== CELF5 (CUGBP Elav-like family member 5) in Homo sapiens [Q8N6W0] ==

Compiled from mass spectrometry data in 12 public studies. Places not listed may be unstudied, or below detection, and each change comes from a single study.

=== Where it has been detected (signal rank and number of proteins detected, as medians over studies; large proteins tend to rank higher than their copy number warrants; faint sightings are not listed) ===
iPSC-derived dopaminergic neurons; rank 2300 of 8800 (1 study)
cerebral cortex; rank 2400 of 5600 (1 study)
cortical organoids; rank 3200 of 6100 (1 study)
induced neurons; rank 3700 of 7600 (3 studies, 3400 to 4300)
iPSC-derived neurons; rank 3600 of 6900 (3 studies, 3300 to 3900)
hippocampal graft (Homo sapiens with Mus musculus); rank 4300 of 7600 (1 study)
prefrontal cortex; rank 4700 of 8500 (1 study)

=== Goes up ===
cortical organoids (IDMA medium) vs undifferentiated iPSCs [10-week cortical organoids differentiated from human induced pluripotent stem cells vs human induced pluripotent stem cells (UCLiOO017-A-1 line)]: quantified only in IDMA organoid (n=3)
cortical organoids (BrainPhys medium) vs undifferentiated iPSCs [10-week cortical organoids differentiated from human induced pluripotent stem cells vs human induced pluripotent stem cells (UCLiOO017-A-1 line)]: quantified only in BrainPhys organoid (n=3)
day 7 of neuronal induction vs undifferentiated iPSCs [human iPSC-derived cells carrying doxycycline-inducible NGN2, cultured feeder-free]: quantified only in Day 7 neurons (n=3)
day 14 of neuronal induction vs undifferentiated iPSCs [human iPSC-derived cells carrying doxycycline-inducible NGN2, cultured feeder-free]: quantified only in Day 14 neurons (n=3)
day 15 of differentiation vs day 0, wild type [human LUHMES cells differentiated towards neurons in culture]: quantified only in WT day 15 (n=3)